# Chlorocebus sabaeus ARHGEF2 Rho/Rac guanine nucleotide exchange factor 2

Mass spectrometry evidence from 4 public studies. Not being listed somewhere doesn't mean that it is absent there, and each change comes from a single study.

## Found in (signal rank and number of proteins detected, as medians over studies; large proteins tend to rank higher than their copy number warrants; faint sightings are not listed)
* COS-7 cells — rank 2400 of 7900 (1 study)
* Vero E6 cells — rank 2600 of 5100 (2 studies, 1400 to 3800)
* Vero E6 cells (Chlorocebus sabaeus with Severe acute respiratory syndrome coronavirus 2) — rank 2600 of 4400 (3 studies, 910 to 3500)